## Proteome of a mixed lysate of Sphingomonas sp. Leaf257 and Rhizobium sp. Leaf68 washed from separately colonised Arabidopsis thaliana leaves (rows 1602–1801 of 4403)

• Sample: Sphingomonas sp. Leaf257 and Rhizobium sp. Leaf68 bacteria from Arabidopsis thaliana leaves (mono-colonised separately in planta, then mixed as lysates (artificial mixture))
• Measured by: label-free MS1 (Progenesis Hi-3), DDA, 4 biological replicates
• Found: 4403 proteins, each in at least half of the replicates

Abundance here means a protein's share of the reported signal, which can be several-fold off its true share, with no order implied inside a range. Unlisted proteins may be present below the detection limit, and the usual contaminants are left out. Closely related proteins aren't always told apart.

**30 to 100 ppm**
Isocitrate lyase (EC 4.1.3.1) (1736231.3.peg.1050) from Rhizobium sp. Leaf68; Oxidoreductase (1736231.3.peg.1055) from Rhizobium sp. Leaf68; Carboxynorspermidine synthase (EC 1.5.1.43) (1736231.3.peg.1138) from Rhizobium sp. Leaf68; hypothetical protein (1736231.3.peg.115) from Rhizobium sp. Leaf68; hypothetical protein (1736231.3.peg.1289) from Rhizobium sp. Leaf68; Acyl-CoA hydrolase (EC 3.1.2.20) (1736231.3.peg.1373) from Rhizobium sp. Leaf68; Fic domain protein, Pden_3305 type (1736231.3.peg.1388) from Rhizobium sp. Leaf68; GTP-binding protein EngA (1736231.3.peg.1739) from Rhizobium sp. Leaf68; Carbamoyl-phosphate synthase small chain (EC 6.3.5.5) (1736231.3.peg.1886) from Rhizobium sp. Leaf68; IAA acetyltransferase (EC 2.3.1.-) (1736231.3.peg.191) from Rhizobium sp. Leaf68; Nitrilotriacetate monooxygenase component B (EC 1.14.13.-) (1736231.3.peg.194) from Rhizobium sp. Leaf68; Nitroreductase family protein (1736231.3.peg.195) from Rhizobium sp. Leaf68; UDP-N-acetylenolpyruvoylglucosamine reductase (EC 1.3.1.98) (1736231.3.peg.1966) from Rhizobium sp. Leaf68; Cell division protein FtsZ (1736231.3.peg.1971) from Rhizobium sp. Leaf68; HflK protein (1736231.3.peg.2013) from Rhizobium sp. Leaf68; Transcriptional regulator, AcrR family (1736231.3.peg.2043) from Rhizobium sp. Leaf68; 23S rRNA (guanosine(2251)-2'-O)-methyltransferase (EC 2.1.1.185) (1736231.3.peg.2073) from Rhizobium sp. Leaf68; SOS-response repressor and protease LexA (EC 3.4.21.88) (1736231.3.peg.2169) from Rhizobium sp. Leaf68; Uridylate kinase (EC 2.7.4.22) (1736231.3.peg.2181) from Rhizobium sp. Leaf68; UDP-3-O-[3-hydroxymyristoyl] glucosamine N-acyltransferase (EC 2.3.1.191) (1736231.3.peg.2187) from Rhizobium sp. Leaf68; Peptide chain release factor 2 @ programmed frameshift-containing (1736231.3.peg.2200) from Rhizobium sp. Leaf68; hypothetical protein (1736231.3.peg.232) from Rhizobium sp. Leaf68; Fumarate hydratase class II (EC 4.2.1.2) (1736231.3.peg.2420) from Rhizobium sp. Leaf68.
Twin-arginine translocation protein TatB (1736231.3.peg.2443) from Rhizobium sp. Leaf68; Phosphoribosylaminoimidazole-succinocarboxamide synthase (EC 6.3.2.6) (1736231.3.peg.2470) from Rhizobium sp. Leaf68; Fructose-bisphosphate aldolase class II (EC 4.1.2.13) (1736231.3.peg.2498) from Rhizobium sp. Leaf68; Galactofuranose ABC transporter, substrate-binding protein (1736231.3.peg.2521) from Rhizobium sp. Leaf68; ABC transporter, substrate-binding protein (cluster 8, B12/iron complex) (1736231.3.peg.2589) from Rhizobium sp. Leaf68; Two-component transcriptional response regulator, LuxR family (1736231.3.peg.2598) from Rhizobium sp. Leaf68; Oxidoreductase, short-chain dehydrogenase/reductase family (1736231.3.peg.2603) from Rhizobium sp. Leaf68; Sugar phosphate isomerases/epimerases (1736231.3.peg.2616) from Rhizobium sp. Leaf68; hypothetical protein (1736231.3.peg.276) from Rhizobium sp. Leaf68; Predicted L-rhamnose ABC transporter, substrate-binding component (1736231.3.peg.2762) from Rhizobium sp. Leaf68; Putative formate dehydrogenase oxidoreductase protein (1736231.3.peg.2805) from Rhizobium sp. Leaf68; T6SS component TssC (ImpC/VipB) (1736231.3.peg.2919) from Rhizobium sp. Leaf68; NAD synthetase (EC 6.3.1.5) / Glutamine amidotransferase chain of NAD synthetase (1736231.3.peg.298) from Rhizobium sp. Leaf68; Transcriptional regulator, Xre family (1736231.3.peg.3025) from Rhizobium sp. Leaf68; Penicillin-insensitive murein endopeptidase (1736231.3.peg.3097) from Rhizobium sp. Leaf68; Fructokinase (EC 2.7.1.4) (1736231.3.peg.3115) from Rhizobium sp. Leaf68; Ribosome-binding factor A (1736231.3.peg.3124) from Rhizobium sp. Leaf68; Peroxyureidoacrylate/ureidoacrylate amidohydrolase RutB (EC 3.5.1.110) (1736231.3.peg.3263) from Rhizobium sp. Leaf68; hypothetical protein (1736231.3.peg.3273) from Rhizobium sp. Leaf68; Spermidine/putrescine import ABC transporter substrate-binding protein PotD (TC 3.A.1.11.1) (1736231.3.peg.3337) from Rhizobium sp. Leaf68; hypothetical protein (1736231.3.peg.335) from Rhizobium sp. Leaf68; Aspartate aminotransferase (1736231.3.peg.3352) from Rhizobium sp. Leaf68; Various polyols ABC transporter, ATP-binding protein (1736231.3.peg.3357) from Rhizobium sp. Leaf68.
ABC transporter, substrate-binding protein (cluster 2, ribose/xylose/arabinose/galactose) (1736231.3.peg.3380) from Rhizobium sp. Leaf68; Cystathionine beta-lyase (EC 4.4.1.8) (1736231.3.peg.346) from Rhizobium sp. Leaf68; FIG00450516: Zinc-finger domain protein (1736231.3.peg.348) from Rhizobium sp. Leaf68; hypothetical protein (1736231.3.peg.3505) from Rhizobium sp. Leaf68; 5-deoxy-glucuronate isomerase (EC 5.3.1.30) (1736231.3.peg.3521) from Rhizobium sp. Leaf68; hypothetical protein (1736231.3.peg.3548) from Rhizobium sp. Leaf68; D-glycerate 2-kinase (EC 2.7.1.165) (1736231.3.peg.356) from Rhizobium sp. Leaf68; Phosphomethylpyrimidine synthase ThiC (EC 4.1.99.17) (1736231.3.peg.3637) from Rhizobium sp. Leaf68; NADH:ubiquinone oxidoreductase 17.2 kD subunit (1736231.3.peg.370) from Rhizobium sp. Leaf68; Uncharacterized protein EC-HemY in Proteobacteria (unrelated to HemY-type PPO in GramPositives) (1736231.3.peg.3714) from Rhizobium sp. Leaf68; Signal recognition particle receptor FtsY (1736231.3.peg.3753) from Rhizobium sp. Leaf68; Putative Zn-dependent protease (1736231.3.peg.3769) from Rhizobium sp. Leaf68; Thiamin ABC transporter, substrate-binding component (1736231.3.peg.3772) from Rhizobium sp. Leaf68; Fumarylacetoacetate hydrolase family protein (1736231.3.peg.3793) from Rhizobium sp. Leaf68; MBL-fold metallo-hydrolase superfamily (1736231.3.peg.383) from Rhizobium sp. Leaf68; 1736231.3.peg.3837 from Rhizobium sp. Leaf68; Cyclic beta-1,2-glucan synthase (EC 2.4.1.-) (1736231.3.peg.3860) from Rhizobium sp. Leaf68; CobW GTPase involved in cobalt insertion for B12 biosynthesis (1736231.3.peg.3872) from Rhizobium sp. Leaf68; Heparinase II/III-like (1736231.3.peg.3889) from Rhizobium sp. Leaf68; Tim44-like domain protein (1736231.3.peg.3909) from Rhizobium sp. Leaf68; L,D-transpeptidase (1736231.3.peg.3949) from Rhizobium sp. Leaf68; hypothetical protein (1736231.3.peg.4014) from Rhizobium sp. Leaf68; Lipoprotein-releasing system ATP-binding protein LolD (1736231.3.peg.408) from Rhizobium sp. Leaf68.
Glutaredoxin 3 (Grx2) (1736231.3.peg.4128) from Rhizobium sp. Leaf68; FIG147869: Carbon-nitrogen hydrolase / Aliphatic amidase AmiE (EC 3.5.1.4) (1736231.3.peg.4129) from Rhizobium sp. Leaf68; NADH-ubiquinone oxidoreductase chain J (EC 1.6.5.3) (1736231.3.peg.419) from Rhizobium sp. Leaf68; NADP-dependent malic enzyme (EC 1.1.1.40) (1736231.3.peg.4209) from Rhizobium sp. Leaf68; Ribonuclease D related protein (1736231.3.peg.4235) from Rhizobium sp. Leaf68; Beta-lactamase class C-like and penicillin binding proteins (PBPs) superfamily (1736231.3.peg.4283) from Rhizobium sp. Leaf68; 3-dehydroquinate synthase (EC 4.2.3.4) (1736231.3.peg.4371) from Rhizobium sp. Leaf68; Succinate dehydrogenase flavin-adding protein, antitoxin of CptAB toxin-antitoxin (1736231.3.peg.44) from Rhizobium sp. Leaf68; Methyl-accepting chemotaxis protein (1736231.3.peg.4454) from Rhizobium sp. Leaf68; Phosphate regulon transcriptional regulatory protein PhoB (SphR) (1736231.3.peg.4542) from Rhizobium sp. Leaf68; Orotate phosphoribosyltransferase (EC 2.4.2.10) (1736231.3.peg.4625) from Rhizobium sp. Leaf68; Dihydroorotase (EC 3.5.2.3) (1736231.3.peg.4626) from Rhizobium sp. Leaf68; hypothetical protein (1736231.3.peg.497) from Rhizobium sp. Leaf68; lignin beta-ether hydrolase (1736231.3.peg.528) from Rhizobium sp. Leaf68; Guanylate kinase (EC 2.7.4.8) (1736231.3.peg.555) from Rhizobium sp. Leaf68; 3-oxoacyl-[acyl-carrier-protein] synthase, KASII (EC 2.3.1.179) (1736231.3.peg.558) from Rhizobium sp. Leaf68; Malonyl CoA-acyl carrier protein transacylase (EC 2.3.1.39) (1736231.3.peg.561) from Rhizobium sp. Leaf68; SSU ribosomal protein S18p @ SSU ribosomal protein S18p, zinc-independent (1736231.3.peg.565) from Rhizobium sp. Leaf68; tRNA-modifying protein YgfZ (1736231.3.peg.602) from Rhizobium sp. Leaf68; Small-conductance mechanosensitive channel (1736231.3.peg.605) from Rhizobium sp. Leaf68; Outer membrane protein (1736231.3.peg.636) from Rhizobium sp. Leaf68; Biosynthetic Aromatic amino acid aminotransferase beta (EC 2.6.1.57) @ Histidinol-phosphate aminotransferase (EC 2.6.1.9) (1736231.3.peg.646) from Rhizobium sp. Leaf68; SSU ribosomal protein S21p (1736231.3.peg.656) from Rhizobium sp. Leaf68.
Mg/Co/Ni transporter MgtE, CBS domain-containing (1736231.3.peg.670) from Rhizobium sp. Leaf68; Transcriptional regulatory protein PhoP (1736231.3.peg.711) from Rhizobium sp. Leaf68; Uncharacterized protein YjgR (1736231.3.peg.804) from Rhizobium sp. Leaf68; hypothetical protein (1736231.3.peg.855) from Rhizobium sp. Leaf68; TldD protein, part of TldE/TldD proteolytic complex (1736231.3.peg.895) from Rhizobium sp. Leaf68; 3,4-dihydroxy-2-butanone 4-phosphate synthase (EC 4.1.99.12) / GTP cyclohydrolase II (EC 3.5.4.25) (1736231.3.peg.908) from Rhizobium sp. Leaf68; Glycyl-tRNA synthetase beta chain (EC 6.1.1.14) (1736231.3.peg.941) from Rhizobium sp. Leaf68; Stress response diiron-containing protein YciF (1736231.3.peg.984) from Rhizobium sp. Leaf68; LSU rRNA pseudouridine(2605) synthase (EC 5.4.99.22) / Transcription termination factor rho-like domain (1736231.3.peg.994) from Rhizobium sp. Leaf68; Low-specificity L-threonine aldolase (EC 4.1.2.48) (1736309.3.peg.1025) from Sphingomonas sp. Leaf257; hypothetical protein (1736309.3.peg.1058) from Sphingomonas sp. Leaf257; HemK family modification methylase PA2179 (1736309.3.peg.1116) from Sphingomonas sp. Leaf257; Xylose isomerase-like TIM-barrel protein KPN_00539 (1736309.3.peg.118) from Sphingomonas sp. Leaf257; Membrane-bound lytic murein transglycosylase B (1736309.3.peg.1249) from Sphingomonas sp. Leaf257; ATP-DEPENDENT PROTEASE SUBUNIT (1736309.3.peg.1280) from Sphingomonas sp. Leaf257; Guanine deaminase (EC 3.5.4.3) (1736309.3.peg.1305) from Sphingomonas sp. Leaf257; Guanylate kinase (EC 2.7.4.8) (1736309.3.peg.1412) from Sphingomonas sp. Leaf257; Cold shock protein of CSP family (1736309.3.peg.1480) from Sphingomonas sp. Leaf257; 1736309.3.peg.149 from Sphingomonas sp. Leaf257; Large-conductance mechanosensitive channel (1736309.3.peg.1493) from Sphingomonas sp. Leaf257; Membrane protein (1736309.3.peg.1505) from Sphingomonas sp. Leaf257; Oxidoreductase, short-chain dehydrogenase/reductase family (1736309.3.peg.1513) from Sphingomonas sp. Leaf257; Thioredoxin reductase (EC 1.8.1.9) (1736309.3.peg.1533) from Sphingomonas sp. Leaf257.
General secretion pathway protein D (1736309.3.peg.167) from Sphingomonas sp. Leaf257; Signal recognition particle protein Ffh (1736309.3.peg.1683) from Sphingomonas sp. Leaf257; Phage shock protein A @ Suppressor of sigma54-dependent transcription, PspA-like (1736309.3.peg.1692) from Sphingomonas sp. Leaf257; DNA polymerase III subunits gamma and tau (EC 2.7.7.7) (1736309.3.peg.1723) from Sphingomonas sp. Leaf257; TonB-dependent receptor (1736309.3.peg.1763) from Sphingomonas sp. Leaf257; Two-component system sensor histidine kinase (1736309.3.peg.178) from Sphingomonas sp. Leaf257; Probable cytochrome c-552 (1736309.3.peg.1785) from Sphingomonas sp. Leaf257; ATP-dependent protease La (EC 3.4.21.53) Type I (1736309.3.peg.1788) from Sphingomonas sp. Leaf257; Uncharacterized protein RSP_3230 (1736309.3.peg.1833) from Sphingomonas sp. Leaf257; Exodeoxyribonuclease III (EC 3.1.11.2) (1736309.3.peg.1836) from Sphingomonas sp. Leaf257; AMP-binding enzyme, associated with serine palmitoyltransferase (1736309.3.peg.1890) from Sphingomonas sp. Leaf257; RND efflux system, inner membrane transporter (1736309.3.peg.1957) from Sphingomonas sp. Leaf257; hypothetical protein (1736309.3.peg.2004) from Sphingomonas sp. Leaf257; Transcriptional regulator, LysR family (1736309.3.peg.2052) from Sphingomonas sp. Leaf257; Error-prone, lesion bypass DNA polymerase V (UmuC) (1736309.3.peg.2116) from Sphingomonas sp. Leaf257; Glutaredoxin 3 (Grx2) (1736309.3.peg.213) from Sphingomonas sp. Leaf257; hypothetical protein (1736309.3.peg.2220) from Sphingomonas sp. Leaf257; Glyoxylate reductase (EC 1.1.1.79) @ Glyoxylate reductase (EC 1.1.1.26) @ Hydroxypyruvate reductase (EC 1.1.1.81) (1736309.3.peg.226) from Sphingomonas sp. Leaf257; Methionyl-tRNA formyltransferase (EC 2.1.2.9) (1736309.3.peg.2339) from Sphingomonas sp. Leaf257; tRNA/rRNA cytosine-C5-methylase (1736309.3.peg.2354) from Sphingomonas sp. Leaf257; hypothetical protein (1736309.3.peg.2355) from Sphingomonas sp. Leaf257; LPS-assembly protein LptD @ Organic solvent tolerance protein precursor (1736309.3.peg.2359) from Sphingomonas sp. Leaf257; hypothetical protein (1736309.3.peg.2364) from Sphingomonas sp. Leaf257.
Sulfite reductase (1736309.3.peg.237) from Sphingomonas sp. Leaf257; Ribonuclease D (EC 3.1.26.3) (1736309.3.peg.2373) from Sphingomonas sp. Leaf257; Uncharacterized metal-dependent hydrolase YcfH (1736309.3.peg.2391) from Sphingomonas sp. Leaf257; Replicative DNA helicase (DnaB) (EC 3.6.4.12) (1736309.3.peg.241) from Sphingomonas sp. Leaf257; ATP-dependent DNA helicase UvrD/PcrA (EC 3.6.4.12) (1736309.3.peg.2421) from Sphingomonas sp. Leaf257; Malto-oligosyltrehalose synthase (EC 5.4.99.15) (1736309.3.peg.2449) from Sphingomonas sp. Leaf257; Phosphate regulon transcriptional regulatory protein PhoB (SphR) (1736309.3.peg.2456) from Sphingomonas sp. Leaf257; Serine acetyltransferase (EC 2.3.1.30) (1736309.3.peg.2481) from Sphingomonas sp. Leaf257; Maltodextrin glucosidase (EC 3.2.1.20) (1736309.3.peg.2506) from Sphingomonas sp. Leaf257; Methionine aminopeptidase (EC 3.4.11.18) (1736309.3.peg.2519) from Sphingomonas sp. Leaf257; hypothetical protein (1736309.3.peg.2525) from Sphingomonas sp. Leaf257; TonB-dependent receptor (1736309.3.peg.2527) from Sphingomonas sp. Leaf257; TonB-dependent receptor (1736309.3.peg.2587) from Sphingomonas sp. Leaf257; Lactoylglutathione lyase (EC 4.4.1.5) (1736309.3.peg.2735) from Sphingomonas sp. Leaf257; hypothetical protein (1736309.3.peg.2757) from Sphingomonas sp. Leaf257; hypothetical protein (1736309.3.peg.2767) from Sphingomonas sp. Leaf257; TldD protein, part of TldE/TldD proteolytic complex (1736309.3.peg.2953) from Sphingomonas sp. Leaf257; Hypothetical metal-binding enzyme, YcbL homolog (1736309.3.peg.2960) from Sphingomonas sp. Leaf257; 3-oxoacyl-[acyl-carrier-protein] synthase, KASIII (EC 2.3.1.180) (1736309.3.peg.2965) from Sphingomonas sp. Leaf257; RIKEN cDNA 2310005O14 (1736309.3.peg.2987) from Sphingomonas sp. Leaf257; Multidomain signal transduction protein including CheB-like methylesterase, CheR-like methyltransferase and BaeS-like histidine kinase (1736309.3.peg.2991) from Sphingomonas sp. Leaf257; Exported protein (1736309.3.peg.3013) from Sphingomonas sp. Leaf257; Dethiobiotin synthase BioD (EC 6.3.3.3) (1736309.3.peg.3032) from Sphingomonas sp. Leaf257.
hypothetical protein (1736309.3.peg.3034) from Sphingomonas sp. Leaf257; Cytochrome O ubiquinol oxidase subunit II (EC 1.10.3.-) (1736309.3.peg.3044) from Sphingomonas sp. Leaf257; hypothetical protein (1736309.3.peg.3137) from Sphingomonas sp. Leaf257; hypothetical protein (1736309.3.peg.3163) from Sphingomonas sp. Leaf257; hypothetical protein (1736309.3.peg.3214) from Sphingomonas sp. Leaf257; Carboxyl-terminal protease (EC 3.4.21.102) (1736309.3.peg.3217) from Sphingomonas sp. Leaf257; CzcABC family efflux RND transporter, membrane fusion protein (1736309.3.peg.3241) from Sphingomonas sp. Leaf257; 3-methyl-2-oxobutanoate hydroxymethyltransferase (EC 2.1.2.11) (1736309.3.peg.3327) from Sphingomonas sp. Leaf257; Transcriptional regulator, GntR family (1736309.3.peg.3330) from Sphingomonas sp. Leaf257; Adenosine (5')-pentaphospho-(5'')-adenosine pyrophosphohydrolase (1736309.3.peg.3360) from Sphingomonas sp. Leaf257; DNA polymerase III alpha subunit (EC 2.7.7.7) (1736309.3.peg.3431) from Sphingomonas sp. Leaf257; Carboxypeptidase-related protein (1736309.3.peg.3519) from Sphingomonas sp. Leaf257; NADH-ubiquinone oxidoreductase chain B (EC 1.6.5.3) (1736309.3.peg.3692) from Sphingomonas sp. Leaf257; hypothetical protein (1736309.3.peg.3707) from Sphingomonas sp. Leaf257; Histidyl-tRNA synthetase (EC 6.1.1.21) (1736309.3.peg.3786) from Sphingomonas sp. Leaf257; (E)-4-hydroxy-3-methylbut-2-enyl-diphosphate synthase (flavodoxin) (EC 1.17.7.3) (1736309.3.peg.3796) from Sphingomonas sp. Leaf257; SAM-dependent methyltransferase (1736309.3.peg.3837) from Sphingomonas sp. Leaf257; DNA polymerase I (EC 2.7.7.7) (1736309.3.peg.3851) from Sphingomonas sp. Leaf257; hypothetical protein (1736309.3.peg.390) from Sphingomonas sp. Leaf257; Pyridoxal phosphate-containing protein YggS (1736309.3.peg.3906) from Sphingomonas sp. Leaf257; Dienelactone hydrolase family protein (1736309.3.peg.3914) from Sphingomonas sp. Leaf257; Imidazoleglycerol-phosphate dehydratase (EC 4.2.1.19) (1736309.3.peg.399) from Sphingomonas sp. Leaf257; Phosphoribosylformimino-5-aminoimidazole carboxamide ribotide isomerase (EC 5.3.1.16) (1736309.3.peg.401) from Sphingomonas sp. Leaf257.
Outer membrane protein (1736309.3.peg.4054) from Sphingomonas sp. Leaf257; hypothetical protein (1736309.3.peg.4063) from Sphingomonas sp. Leaf257; Peptidyl-prolyl cis-trans isomerase PpiA precursor (EC 5.2.1.8) (1736309.3.peg.4109) from Sphingomonas sp. Leaf257; hypothetical protein (1736309.3.peg.4141) from Sphingomonas sp. Leaf257; Periplasmic aromatic aldehyde oxidoreductase, molybdenum binding subunit YagR (1736309.3.peg.4206) from Sphingomonas sp. Leaf257; Membrane-bound lytic murein transglycosylase A (1736309.3.peg.46) from Sphingomonas sp. Leaf257; hypothetical protein (1736309.3.peg.469) from Sphingomonas sp. Leaf257; Carboxypeptidase C (cathepsin A) (1736309.3.peg.475) from Sphingomonas sp. Leaf257; DnaJ-class molecular chaperone CbpA (1736309.3.peg.489) from Sphingomonas sp. Leaf257; Shikimate 5-dehydrogenase I gamma (EC 1.1.1.25) (1736309.3.peg.714) from Sphingomonas sp. Leaf257; DNA repair protein RecN (1736309.3.peg.779) from Sphingomonas sp. Leaf257; 2,4-diketo-3-deoxy-L-fuconate hydrolase (1736309.3.peg.82) from Sphingomonas sp. Leaf257; TonB-dependent receptor (1736309.3.peg.88) from Sphingomonas sp. Leaf257; Chaperone protein ClpB (ATP-dependent unfoldase) (1736309.3.peg.882) from Sphingomonas sp. Leaf257; Exodeoxyribonuclease VII large subunit (EC 3.1.11.6) (1736309.3.peg.890) from Sphingomonas sp. Leaf257; Glycosyltransferase (1736309.3.peg.982) from Sphingomonas sp. Leaf257.